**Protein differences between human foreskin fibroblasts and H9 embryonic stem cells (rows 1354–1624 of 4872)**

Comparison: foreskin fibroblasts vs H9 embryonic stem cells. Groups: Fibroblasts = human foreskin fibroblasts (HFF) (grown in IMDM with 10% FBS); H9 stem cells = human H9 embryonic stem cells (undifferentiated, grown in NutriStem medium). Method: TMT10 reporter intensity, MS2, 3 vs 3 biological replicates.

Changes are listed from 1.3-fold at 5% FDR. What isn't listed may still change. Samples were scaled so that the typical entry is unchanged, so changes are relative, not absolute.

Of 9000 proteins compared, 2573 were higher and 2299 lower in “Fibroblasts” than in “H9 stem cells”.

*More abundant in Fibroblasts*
Vacuolar protein sorting-associated protein 52 homolog (VPS52) [Q8N1B4]: 2.4-fold, q=3e-09; Ferroptosis suppressor protein 1 (AIFM2) [Q9BRQ8]: 2.4-fold, q=4e-09; Kalirin (KALRN) [O60229]: 2.4-fold, q=8e-07; Fibronectin type III domain-containing protein 3B (FNDC3B) [Q53EP0]: 2.4-fold, q=7e-09; Lysosome-associated membrane glycoprotein 2 (LAMP2) [P13473]: 2.4-fold, q=6e-07; Chondroitin sulfate N-acetylgalactosaminyltransferase 2 (CSGALNACT2) [Q8N6G5]: 2.4-fold, q=9e-07; Interferon-induced protein with tetratricopeptide repeats 2 (IFIT2) [P09913]: 2.4-fold, q=9e-07; Tapasin (TAPBP) [O15533]: 2.4-fold, q=6e-05; WASH complex subunit 4 (WASHC4) [Q2M389]: 2.4-fold, q=4e-06; Peroxisomal 2,4-dienoyl-CoA reductase [(3E)-enoyl-CoA-producing] (DECR2) [Q9NUI1]: 2.4-fold, q=3e-09; Stomatin-like protein 1 (STOML1) [Q9UBI4]: 2.4-fold, q=2e-06; Ras-related protein Rap-1b (RAP1B/RAP1BL) [P61224]: 2.4-fold, q=3e-09; Inactive tyrosine-protein kinase PEAK1 (PEAK1) [Q9H792]: 2.4-fold, q=3e-09; Insulin-like growth factor-binding protein 7 (IGFBP7) [Q16270]: 2.4-fold, q=8e-08; Mastermind-like protein 2 (MAML2) [Q8IZL2]: 2.4-fold, q=0.0002; Rho GTPase-activating protein SYDE1 (SYDE1) [Q6ZW31]: 2.4-fold, q=8e-08; Argininosuccinate lyase (ASL) [P04424]: 2.4-fold, q=3e-09; Solute carrier family 41 member 3 (SLC41A3) [Q96GZ6]: 2.4-fold, q=6e-08; Soluble scavenger receptor cysteine-rich domain-containing protein SSC5D (SSC5D) [A1L4H1]: 2.4-fold, q=6e-06; Nucleobindin-2 (NUCB2) [P80303]: 2.4-fold, q=3e-09; Presequence protease, mitochondrial (PITRM1) [Q5JRX3]: 2.4-fold, q=6e-08; ADP-ribosylation factor-like protein 8B (ARL8B) [Q9NVJ2]: 2.4-fold, q=5e-08; Cell cycle progression protein 1 (CCPG1) [Q9ULG6]: 2.4-fold, q=5e-08; Ras-related protein Rab-31 (RAB31) [Q13636]: 2.4-fold, q=3e-09; Prolow-density lipoprotein receptor-related protein 1 (LRP1) [Q07954]: 2.4-fold, q=3e-09; D-glucuronyl C5-epimerase (GLCE) [O94923]: 2.4-fold, q=9e-07; Thrombospondin type-1 domain-containing protein 4 (THSD4) [Q6ZMP0]: 2.4-fold, q=1e-08; Metalloproteinase inhibitor 1 (TIMP1) [P01033]: 2.4-fold, q=1e-07; Sodium/hydrogen exchanger 7 (SLC9A7) [Q96T83]: 2.4-fold, q=4e-07; Cysteine protease ATG4C (ATG4C) [Q96DT6]: 2.4-fold, q=7e-08.
Aryl hydrocarbon receptor (AHR) [P35869]: 2.4-fold, q=9e-07; Arf-GAP with SH3 domain, ANK repeat and PH domain-containing protein 1 (ASAP1) [Q9ULH1]: 2.4-fold, q=7e-08; Enhancer of filamentation 1 (NEDD9) [Q14511]: 2.4-fold, q=3e-05; Intracellular hyaluronan-binding protein 4 (HABP4) [Q5JVS0]: 2.4-fold, q=3e-09; Cysteine-rich protein 1 (CRIP1) [P50238]: 2.4-fold, q=6e-08; E3 ubiquitin-protein ligase TRIM4 (TRIM4) [Q9C037]: 2.4-fold, q=7e-05; Utrophin (UTRN) [P46939]: 2.4-fold, q=3e-09; C-type lectin domain family 11 member A (CLEC11A) [Q9Y240]: 2.4-fold, q=0.001; F-BAR domain only protein 2 (FCHO2) [Q0JRZ9]: 2.4-fold, q=4e-09; Homer protein homolog 3 (HOMER3) [Q9NSC5]: 2.4-fold, q=3e-09; Muscarinic acetylcholine receptor M2 (CHRM2) [P08172]: 2.4-fold, q=0.003; Leukocyte surface antigen CD47 (CD47) [Q08722]: 2.4-fold, q=2e-06; Tropomyosin alpha-4 chain (TPM4) [P67936]: 2.4-fold, q=3e-09; Dual specificity protein phosphatase 3 (DUSP3) [P51452]: 2.4-fold, q=5e-09; Zinc finger and BTB domain-containing protein 38 (ZBTB38) [Q8NAP3]: 2.4-fold, q=4e-05; NF-kappa-B inhibitor beta (NFKBIB) [Q15653]: 2.4-fold, q=3e-07; Glycosyltransferase 8 domain-containing protein 2 (GLT8D2) [Q9H1C3]: 2.4-fold, q=5e-08; Lysophosphatidic acid receptor 1 (LPAR1) [Q92633]: 2.3-fold, q=0.0001; Coagulation factor XI (F11) [P03951]: 2.3-fold, q=9e-08; Zinc fingers and homeoboxes protein 3 (ZHX3) [Q9H4I2]: 2.3-fold, q=9e-07; Sorting nexin-29 (SNX29) [Q8TEQ0]: 2.3-fold, q=3e-09; Coactosin-like protein (COTL1) [Q14019]: 2.3-fold, q=3e-09; Protein sel-1 homolog 1 (SEL1L) [Q9UBV2]: 2.3-fold, q=6e-09; Myosin light polypeptide 6 (MYL6) [P60660]: 2.3-fold, q=3e-09; CCAAT/enhancer-binding protein delta (CEBPD) [P49716]: 2.3-fold, q=3e-06; Volume-regulated anion channel subunit LRRC8C (LRRC8C) [Q8TDW0]: 2.3-fold, q=4e-07; Unconventional myosin-Va (MYO5A) [Q9Y4I1]: 2.3-fold, q=3e-09; Tripeptidyl-peptidase 1 (TPP1) [O14773]: 2.3-fold, q=4e-09; Actin-related protein 2/3 complex subunit 3 (ARPC3) [O15145]: 2.3-fold, q=3e-09; LIM and SH3 domain protein 1 (LASP1) [Q14847]: 2.3-fold, q=3e-09.
Epididymis-specific alpha-mannosidase (MAN2B2) [Q9Y2E5]: 2.3-fold, q=2e-05; Ras GTPase-activating-like protein IQGAP1 (IQGAP1) [P46940]: 2.3-fold, q=3e-09; Protein TANC2 (TANC2) [Q9HCD6]: 2.3-fold, q=6e-07; Dual specificity mitogen-activated protein kinase kinase 3 (MAP2K3) [P46734]: 2.3-fold, q=3e-09; COMM domain-containing protein 4 (COMMD4) [Q9H0A8]: 2.3-fold, q=5e-08; Protein FAM168A (FAM168A) [Q92567]: 2.3-fold, q=2e-06; cAMP-dependent protein kinase catalytic subunit alpha (PRKACA) [P17612]: 2.3-fold, q=6e-09; Dystonin (DST) [Q03001]: 2.3-fold, q=3e-09; Large ribosomal subunit protein mL55 (MRPL55) [Q7Z7F7]: 2.3-fold, q=6e-07; Lysosome-associated membrane glycoprotein 1 (LAMP1) [P11279]: 2.3-fold, q=6e-09; SAM and SH3 domain-containing protein 1 (SASH1) [O94885]: 2.3-fold, q=3e-09; Transmembrane protein 134 (TMEM134) [Q9H6X4]: 2.3-fold, q=1e-06; Hydroxymethylglutaryl-CoA lyase, mitochondrial (HMGCL) [P35914]: 2.3-fold, q=7e-07; Neurotrimin (NTM) [Q9P121]: 2.3-fold, q=2e-07; cAMP-dependent protein kinase type I-alpha regulatory subunit (PRKAR1A) [P10644]: 2.3-fold, q=1e-08; Signal transducing adapter molecule 2 (STAM2) [O75886]: 2.3-fold, q=5e-09; Rab11 family-interacting protein 4 (RAB11FIP4) [Q86YS3]: 2.3-fold, q=6e-07; PDZ and LIM domain protein 7 (PDLIM7) [Q9NR12]: 2.3-fold, q=3e-09; BBSome complex member BBS1 (BBS1) [Q8NFJ9]: 2.3-fold, q=3e-08; PRA1 family protein 3 (ARL6IP5) [O75915]: 2.3-fold, q=5e-09; Ras-related protein Rab-7a (RAB7A) [P51149]: 2.3-fold, q=3e-09; Copper-transporting ATPase 1 (ATP7A) [Q04656]: 2.3-fold, q=2e-07; Rho GTPase-activating protein 23 (ARHGAP23) [Q9P227]: 2.3-fold, q=4e-07; Signal peptide peptidase (HM13) [Q8TCT9]: 2.3-fold, q=7e-09; MICAL-like protein 2 (MICALL2) [Q8IY33]: 2.3-fold, q=3e-08; LisH domain-containing protein ARMC9 (ARMC9) [Q7Z3E5]: 2.3-fold, q=4e-09; Transgelin (TAGLN) [Q01995]: 2.3-fold, q=2e-08; Neural cell adhesion molecule L1 (L1CAM) [P32004]: 2.3-fold, q=4e-09; COMM domain-containing protein 7 (COMMD7) [Q86VX2]: 2.3-fold, q=1e-07; Exostosin-1 (EXT1) [Q16394]: 2.3-fold, q=6e-07.
Battenin (CLN3) [Q13286]: 2.3-fold, q=9e-07; Protein transport protein Sec31A (SEC31A) [O94979]: 2.3-fold, q=4e-09; KN motif and ankyrin repeat domain-containing protein 2 (KANK2) [Q63ZY3]: 2.3-fold, q=4e-09; DnaJ homolog subfamily B member 2 (DNAJB2) [P25686]: 2.3-fold, q=3e-08; Dynamin-binding protein (DNMBP) [Q6XZF7]: 2.3-fold, q=4e-09; Semaphorin-5A (SEMA5A) [Q13591]: 2.3-fold, q=2e-07; Transmembrane protein 192 (TMEM192) [Q8IY95]: 2.3-fold, q=5e-08; Transmembrane protein 87B (TMEM87B) [Q96K49]: 2.3-fold, q=3e-08; Epsilon-sarcoglycan (SGCE) [A0A2R8Y7Q5]: 2.3-fold, q=3e-06; EF-hand calcium-binding domain-containing protein 14 (EFCAB14) [O75071]: 2.3-fold, q=4e-07; Piezo-type mechanosensitive ion channel component 1 (PIEZO1) [Q92508]: 2.3-fold, q=5e-08; Caspase recruitment domain-containing protein 10 (CARD10) [Q9BWT7]: 2.3-fold, q=2e-05; Molybdopterin synthase catalytic subunit (MOCS2) [O96007]: 2.3-fold, q=1e-07; Jerky protein homolog-like (JRKL) [Q9Y4A0]: 2.3-fold, q=1e-06; Heat shock 70 kDa protein 12A (HSPA12A) [O43301]: 2.3-fold, q=2e-07; Paxillin (PXN) [P49023]: 2.3-fold, q=4e-09; Bcl2-associated agonist of cell death (BAD) [Q92934]: 2.3-fold, q=5e-07; Golgin subfamily A member 4 (GOLGA4) [Q13439]: 2.3-fold, q=4e-09; Calretinin (CALB2) [P22676]: 2.3-fold, q=2e-08; Macrophage immunometabolism regulator (MACIR) [Q96GV9]: 2.3-fold, q=2e-07; Leucine-rich repeat flightless-interacting protein 2 (LRRFIP2) [Q9Y608]: 2.3-fold, q=8e-06; Ras GTPase-activating protein 3 (RASA3) [Q14644]: 2.3-fold, q=4e-09; Serine/threonine-protein kinase TAO3 (TAOK3) [Q9H2K8]: 2.3-fold, q=8e-09; Uncharacterized protein C1orf198 (C1orf198) [Q9H425]: 2.3-fold, q=5e-09; DDB1- and CUL4-associated factor 6 (DCAF6) [Q58WW2]: 2.3-fold, q=2e-07; Arylsulfatase A (ARSA) [P15289]: 2.3-fold, q=6e-08; Delta-aminolevulinic acid dehydratase (ALAD) [P13716]: 2.3-fold, q=1e-08; Toll-interacting protein (TOLLIP) [Q9H0E2]: 2.3-fold, q=4e-09; Glutathione S-transferase Mu 3 (GSTM3) [P21266]: 2.3-fold, q=4e-09; Ubiquitin-protein ligase E3B (UBE3B) [Q7Z3V4]: 2.3-fold, q=3e-07.
Leucine-rich repeat transmembrane protein FLRT2 (FLRT2) [O43155]: 2.3-fold, q=1e-06; Calcium-binding and coiled-coil domain-containing protein 1 (CALCOCO1) [Q9P1Z2]: 2.3-fold, q=4e-09; 2,4-dienoyl-CoA reductase [(3E)-enoyl-CoA-producing], mitochondrial (DECR1) [Q16698]: 2.3-fold, q=2e-08; Trophoblast glycoprotein (TPBG) [Q13641]: 2.2-fold, q=1e-08; Ribosome-binding protein 1 (RRBP1) [Q9P2E9]: 2.2-fold, q=4e-09; Bone morphogenetic protein receptor type-2 (BMPR2) [Q13873]: 2.2-fold, q=1e-06; Membrane-bound glycerophospholipid O-acyltransferase 2 (MBOAT2) [Q6ZWT7]: 2.2-fold, q=3e-07; Transferrin receptor protein 1 (TFRC) [P02786]: 2.2-fold, q=4e-09; F-box only protein 4 (FBXO4) [Q9UKT5]: 2.2-fold, q=2e-07; Phospholipid-transporting ATPase ID (ATP8B2) [P98198]: 2.2-fold, q=9e-06; Low-density lipoprotein receptor-related protein 4 (LRP4) [O75096]: 2.2-fold, q=2e-08; CD81 antigen (CD81) [P60033]: 2.2-fold, q=2e-08; Tropomyosin 1 (TPM1) [Q6ZN40]: 2.2-fold, q=4e-09; 1-phosphatidylinositol 4,5-bisphosphate phosphodiesterase beta-4 (PLCB4) [Q15147]: 2.2-fold, q=4e-09; Serine/threonine-protein phosphatase 2A 56 kDa regulatory subunit beta isoform (PPP2R5B) [Q15173]: 2.2-fold, q=0.0004.

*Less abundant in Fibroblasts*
IST1 homolog (IST1) [P53990]: 1.7-fold, q=1e-07; Holliday junction recognition protein (HJURP) [Q8NCD3]: 1.7-fold, q=2e-05; Alpha/beta hydrolase domain-containing protein 17B (ABHD17B) [Q5VST6]: 1.7-fold, q=5e-07; DNA repair protein RAD51 homolog 1 (RAD51) [Q06609]: 1.7-fold, q=4e-07; Kinesin-like protein KIF22 (KIF22) [Q14807]: 1.7-fold, q=5e-08; Semaphorin-6A (SEMA6A) [Q9H2E6]: 1.7-fold, q=4e-08; Hyaluronan mediated motility receptor (HMMR) [O75330]: 1.7-fold, q=8e-08; Tyrosine-protein kinase receptor TYRO3 (TYRO3) [Q06418]: 1.7-fold, q=2e-05; Amidophosphoribosyltransferase (PPAT) [Q06203]: 1.7-fold, q=4e-08; ATPase family AAA domain-containing protein 5 (ATAD5) [Q96QE3]: 1.7-fold, q=1e-07; RPA-interacting protein (RPAIN) [Q86UA6]: 1.7-fold, q=8e-07; TELO2-interacting protein 1 homolog (TTI1) [O43156]: 1.7-fold, q=6e-08; Heterogeneous nuclear ribonucleoproteins A2/B1 (HNRNPA2B1) [P22626]: 1.7-fold, q=5e-08; Disks large homolog 3 (DLG3) [Q92796]: 1.7-fold, q=8e-08; Tetraspanin-6 (TSPAN6) [O43657]: 1.7-fold, q=1e-06; tRNA N6-adenosine threonylcarbamoyltransferase, mitochondrial (OSGEPL1) [Q9H4B0]: 1.7-fold, q=8e-07; NOP protein chaperone 1 (NOPCHAP1) [Q8N5I9]: 1.7-fold, q=5e-08; Single-stranded DNA-binding protein, mitochondrial (SSBP1) [Q04837]: 1.7-fold, q=5e-08; SAFB-like transcription modulator (SLTM) [Q9NWH9]: 1.7-fold, q=5e-08; HLA class II histocompatibility antigen gamma chain (CD74) [P04233]: 1.7-fold, q=1e-07; Scaffold attachment factor B1 (SAFB) [Q15424]: 1.7-fold, q=1e-07; Ribosome biogenesis protein SLX9 homolog (SLX9) [Q9NSI2]: 1.7-fold, q=2e-07; Eukaryotic peptide chain release factor GTP-binding subunit ERF3B (GSPT2) [Q8IYD1]: 1.7-fold, q=4e-07; Tyrosine-protein phosphatase non-receptor type 6 (PTPN6) [P29350]: 1.7-fold, q=8e-05; Voltage-dependent calcium channel subunit alpha-2/delta-2 (CACNA2D2) [Q9NY47]: 1.7-fold, q=7e-08; Treacle protein (TCOF1) [Q13428]: 1.7-fold, q=5e-08; Dual specificity protein kinase CLK2 (CLK2) [P49760]: 1.7-fold, q=3e-05; Luc7-like protein 3 (LUC7L3) [O95232]: 1.7-fold, q=4e-08; Ubiquitin-conjugating enzyme E2 E1 (UBE2E1) [P51965]: 1.7-fold, q=3e-06.
Peroxisomal acyl-coenzyme A oxidase 3 (ACOX3) [O15254]: 1.7-fold, q=8e-06; Nuclear transcription factor Y subunit gamma (NFYC) [Q13952]: 1.7-fold, q=5e-08; Dysferlin (DYSF) [O75923]: 1.7-fold, q=7e-05; RNA-binding protein 41 (RBM41) [Q96IZ5]: 1.7-fold, q=0.0004; Serine/threonine-protein kinase greatwall (MASTL) [Q96GX5]: 1.7-fold, q=1e-07; Securin (PTTG1/PTTG2) [O95997]: 1.7-fold, q=4e-07; Collagen alpha-1(XIV) chain (COL14A1) [Q05707]: 1.7-fold, q=5e-08; Neurofilament medium polypeptide (NEFM) [P07197]: 1.7-fold, q=5e-08; Rap1 GTPase-activating protein 1 (RAP1GAP) [P47736]: 1.7-fold, q=0.0001; Lysine-rich nucleolar protein 1 (KNOP1) [Q1ED39]: 1.7-fold, q=5e-08; MOB-like protein phocein (MOB4) [Q9Y3A3]: 1.7-fold, q=5e-08; DNA-directed RNA polymerase II subunit RPB7 (POLR2G) [P62487]: 1.7-fold, q=5e-08; Growth arrest-specific protein 7 (GAS7) [O60861]: 1.7-fold, q=3e-05; Vacuolar protein sorting-associated protein 72 homolog (VPS72) [Q15906]: 1.7-fold, q=9e-08; Glutamate--cysteine ligase catalytic subunit (GCLC) [P48506]: 1.7-fold, q=5e-08; Endophilin-A3 (SH3GL3) [Q99963]: 1.7-fold, q=6e-06; Transmembrane protein 102 (TMEM102) [Q8N9M5]: 1.7-fold, q=0.0001; Zinc finger protein 738 (ZNF738) [Q8NE65]: 1.7-fold, q=5e-05; Endogenous retrovirus group K3 member 1 (ERVK3-1) [Q96A10]: 1.7-fold, q=0.0008; 5'-nucleotidase domain-containing protein 1 (NT5DC1) [Q5TFE4]: 1.7-fold, q=2e-07; Protein FAM193B (FAM193B) [Q96PV7]: 1.7-fold, q=2e-06; DNA-directed RNA polymerases I, II, and III subunit RPABC3 (POLR2H) [P52434]: 1.7-fold, q=1e-07; Connector enhancer of kinase suppressor of ras 2 (CNKSR2) [Q8WXI2]: 1.7-fold, q=6e-05; Isochorismatase domain-containing protein 1 (ISOC1) [Q96CN7]: 1.7-fold, q=1e-07; Apoptotic chromatin condensation inducer in the nucleus (ACIN1) [Q9UKV3]: 1.7-fold, q=7e-08; Transcription initiation factor IIE subunit beta (GTF2E2) [P29084]: 1.7-fold, q=5e-08; Exportin-2 (CSE1L) [P55060]: 1.7-fold, q=6e-08; FMR1-interacting protein NUFIP1 (NUFIP1) [Q9UHK0]: 1.7-fold, q=9e-06; Zinc finger CCHC domain-containing protein 3 (ZCCHC3) [Q9NUD5]: 1.7-fold, q=6e-08.
Tubulin-specific chaperone A (TBCA) [O75347]: 1.7-fold, q=6e-08; Protein DEK (DEK) [P35659]: 1.7-fold, q=6e-08; L-2-hydroxyglutarate dehydrogenase, mitochondrial (L2HGDH) [Q9H9P8]: 1.7-fold, q=9e-08; Equilibrative nucleoside transporter 1 (SLC29A1) [Q99808]: 1.7-fold, q=2e-06; LIM domain-containing protein 2 (LIMD2) [Q9BT23]: 1.7-fold, q=1e-07; Cyclin-dependent kinase 18 (CDK18) [Q07002]: 1.7-fold, q=2e-05; Trifunctional purine biosynthetic protein adenosine-3 (GART) [P22102]: 1.7-fold, q=6e-08; Lysine-specific histone demethylase 1A (KDM1A) [O60341]: 1.7-fold, q=6e-08; Rho guanine nucleotide exchange factor 5 (ARHGEF5) [Q12774]: 1.7-fold, q=6e-07; Succinyl-CoA:glutarate CoA-transferase (SUGCT) [Q9HAC7]: 1.7-fold, q=0.0003; Heterogeneous nuclear ribonucleoprotein C (HNRNPC) [B4DY08]: 1.7-fold, q=6e-08; Paired amphipathic helix protein Sin3a (SIN3A) [Q96ST3]: 1.7-fold, q=6e-08; Coilin (COIL) [P38432]: 1.7-fold, q=6e-08; SKA complex subunit 1 (SKA1) [Q96BD8]: 1.7-fold, q=4e-07; 5'-3' DNA helicase ZGRF1 (ZGRF1) [Q86YA3]: 1.7-fold, q=1e-05; Separin (ESPL1) [Q14674]: 1.7-fold, q=6e-08; Cell division cycle protein 20 homolog (CDC20) [Q12834]: 1.7-fold, q=6e-08; Zinc finger protein 174 (ZNF174) [Q15697]: 1.7-fold, q=0.0006; Transcription factor Sp4 (SP4) [Q02446]: 1.7-fold, q=3e-06; Zinc finger protein 532 (ZNF532) [Q9HCE3]: 1.7-fold, q=8e-08; STING ER exit protein (STEEP1) [Q9H5V9]: 1.7-fold, q=2e-07; Ribonucleoside-diphosphate reductase subunit M2 (RRM2) [P31350]: 1.7-fold, q=6e-08; Replication factor C subunit 4 (RFC4) [P35249]: 1.7-fold, q=6e-08; NEDD4-binding protein 2 (N4BP2) [Q86UW6]: 1.7-fold, q=5e-07; Cysteine and histidine-rich domain-containing protein 1 (CHORDC1) [Q9UHD1]: 1.7-fold, q=1e-07; Cell growth-regulating nucleolar protein (LYAR) [Q9NX58]: 1.7-fold, q=1e-07; Small vasohibin-binding protein (SVBP) [Q8N300]: 1.7-fold, q=4e-06; Transcription factor SOX-21 (SOX21) [Q9Y651]: 1.7-fold, q=2e-06; RING1 and YY1-binding protein (RYBP) [Q8N488]: 1.7-fold, q=4e-06.
DnaJ homolog subfamily C member 14 (H0YHG0): 1.7-fold, q=1e-06; THO complex subunit 6 (THOC6) [Q86W42]: 1.7-fold, q=5e-08; Dedicator of cytokinesis protein 4 (DOCK4) [Q8N1I0]: 1.7-fold, q=3e-07; Ubiquitin carboxyl-terminal hydrolase isozyme L1 (UCHL1) [P09936]: 1.7-fold, q=2e-07; [Pyruvate dehydrogenase [acetyl-transferring]]-phosphatase 2, mitochondrial (PDP2) [Q9P2J9]: 1.7-fold, q=0.0006; Acyl-CoA-binding domain-containing protein 7 (ACBD7) [Q8N6N7]: 1.7-fold, q=2e-07; Death domain-associated protein 6 (DAXX) [Q9UER7]: 1.7-fold, q=2e-07; Kinesin heavy chain isoform 5A (KIF5A) [Q12840]: 1.7-fold, q=6e-08; Dihydrofolate reductase (DHFR) [P00374]: 1.7-fold, q=1e-07; Serine/threonine-protein phosphatase 4 regulatory subunit 3A (PPP4R3A) [Q6IN85]: 1.7-fold, q=7e-08; E3 SUMO-protein ligase PIAS4 (PIAS4) [Q8N2W9]: 1.7-fold, q=2e-07; Calcium/calmodulin-dependent protein kinase type IV (CAMK4) [Q16566]: 1.7-fold, q=5e-06; Uncharacterized protein C6orf132 (C6orf132) [Q5T0Z8]: 1.7-fold, q=3e-07; Bromodomain-containing protein 7 (BRD7) [Q9NPI1]: 1.7-fold, q=6e-08; DNA excision repair protein ERCC-6-like (ERCC6L) [Q2NKX8]: 1.7-fold, q=6e-08; Histone H1.3 (H1-3) [P16402]: 1.7-fold, q=9e-08; Inner centromere protein (INCENP) [Q9NQS7]: 1.7-fold, q=7e-08; Zinc finger CCCH domain-containing protein 11A (ZC3H11A) [O75152]: 1.7-fold, q=3e-07; MAPK regulated corepressor interacting protein 2 (MCRIP2) [Q9BUT9]: 1.7-fold, q=0.0004; Dipeptidyl peptidase 1 (CTSC) [P53634]: 1.7-fold, q=7e-08; Flap endonuclease 1 (FEN1) [P39748]: 1.7-fold, q=6e-07; Sex comb on midleg-like protein 2 (SCML2) [Q9UQR0]: 1.7-fold, q=9e-08; Denticleless protein homolog (DTL) [Q9NZJ0]: 1.7-fold, q=7e-07; Protein DGCR6 (DGCR6/DGCR6L) [Q14129]: 1.7-fold, q=0.0003; E3 ubiquitin-protein ligase BRE1A (RNF20) [Q5VTR2]: 1.7-fold, q=6e-08; Ribosomal RNA processing protein 36 homolog (RRP36) [Q96EU6]: 1.7-fold, q=1e-07; Aminomethyltransferase, mitochondrial (AMT) [P48728]: 1.7-fold, q=7e-07; Short-chain dehydrogenase/reductase 3 (DHRS3) [O75911]: 1.7-fold, q=1e-05; Pseudouridylate synthase 1 homolog (PUS1) [Q9Y606]: 1.7-fold, q=7e-08.
Serine--tRNA ligase, mitochondrial (SARS2) [Q9NP81]: 1.7-fold, q=6e-08; AN1-type zinc finger protein 6 (ZFAND6) [Q6FIF0]: 1.7-fold, q=7e-08; Ankyrin repeat domain-containing protein 10 (ANKRD10) [Q9NXR5]: 1.7-fold, q=3e-06; Guanidino acid hydrolase, mitochondrial (AGMAT) [Q9BSE5]: 1.7-fold, q=0.02; Protein NYNRIN (NYNRIN) [Q9P2P1]: 1.7-fold, q=3e-07; GTPase Era, mitochondrial (ERAL1) [O75616]: 1.7-fold, q=9e-08; Protein AF1q (MLLT11) [Q13015]: 1.7-fold, q=9e-06; UDP-glucuronosyltransferase 3A2 (UGT3A2) [Q3SY77]: 1.7-fold, q=5e-05; Leucine-rich PPR motif-containing protein, mitochondrial (LRPPRC) [P42704]: 1.7-fold, q=7e-08; Complement component 1 Q subcomponent-binding protein, mitochondrial (C1QBP) [Q07021]: 1.7-fold, q=7e-08; Vascular endothelial zinc finger 1 (VEZF1) [Q14119]: 1.7-fold, q=7e-08; Tyrosine-protein kinase BAZ1B (BAZ1B) [Q9UIG0]: 1.7-fold, q=7e-08; PRKCA-binding protein (PICK1) [Q9NRD5]: 1.7-fold, q=2e-06; Protein polybromo-1 (PBRM1) [Q86U86]: 1.7-fold, q=7e-08; Histone chaperone ASF1A (ASF1A) [Q9Y294]: 1.7-fold, q=4e-06; Sushi domain-containing protein 2 (SUSD2) [Q9UGT4]: 1.7-fold, q=0.002; Transcription elongation factor SPT4 (SUPT4H1) [P63272]: 1.7-fold, q=5e-05; Caspase-6 (CASP6) [P55212]: 1.7-fold, q=4e-07; DNA topoisomerase 2-beta (TOP2B) [Q02880]: 1.7-fold, q=8e-08; General transcription factor 3C polypeptide 1 (GTF3C1) [Q12789]: 1.7-fold, q=6e-08.